**faub (FAU ubiquitin-like and ribosomal protein S30 fusion b), Danio rerio [F1RA98]**

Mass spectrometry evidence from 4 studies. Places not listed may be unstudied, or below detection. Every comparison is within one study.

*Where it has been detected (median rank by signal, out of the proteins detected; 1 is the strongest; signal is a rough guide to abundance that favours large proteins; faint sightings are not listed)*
PAC2 cells  #240 of 6400 (1 study)
liver  #260 of 700 (1 study)
testis  #630 of 1100 (1 study)
atrium  #1600 of 5300 (1 study)
ventricle  #2100 of 5000 (1 study)
sperm  #2900 of 4700 (1 study)